# TCDM_08459 (4-oxalocrotonate decarboxylase) in Trypanosoma cruzi [V5BC65]

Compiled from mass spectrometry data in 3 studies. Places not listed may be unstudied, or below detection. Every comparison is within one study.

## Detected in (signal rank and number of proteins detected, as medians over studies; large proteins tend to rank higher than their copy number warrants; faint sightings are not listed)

• cultured cells: #1500 of 3200 (3 studies, 1100 to 2000)

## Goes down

• Trypanosoma cruzi Sylvio X10 metacyclic trypomastigotes purified from culture vs Trypanosoma cruzi Sylvio X10 epimastigotes from axenic culture; metacyclic trypomastigotes vs epimastigotes: 1.4-fold (n=4)
• Trypanosoma cruzi Sylvio X10 amastigotes purified from infected H9-C2 cardiomyocyte cultures vs Trypanosoma cruzi Sylvio X10 epimastigotes from axenic culture; amastigotes vs epimastigotes: 1.6-fold (n=4)
• Trypanosoma cruzi Sylvio X10 cell culture-derived trypomastigotes from infected H9-C2 cardiomyocyte cultures vs Trypanosoma cruzi Sylvio X10 epimastigotes from axenic culture; cell-derived trypomastigotes vs epimastigotes: 1.5-fold (n=4)